## Mycobacterium tuberculosis Arginine repressor (argR)

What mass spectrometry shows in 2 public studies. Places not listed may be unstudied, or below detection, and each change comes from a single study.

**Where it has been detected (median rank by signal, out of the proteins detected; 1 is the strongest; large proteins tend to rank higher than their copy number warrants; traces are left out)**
- cultured cells [#1300 of 2100 (2 studies, 950 to 1700)]

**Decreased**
- Mycobacterium tuberculosis H37Rv cultures in Sauton's medium | zinc-limited vs zinc-replete medium | quantified only in Zn replete (n=3)
- cell lysate of Mycobacterium tuberculosis clinical isolate S169 cultures | acid stress pH 4.5 vs pH 6.5 | 1.8-fold (n=3)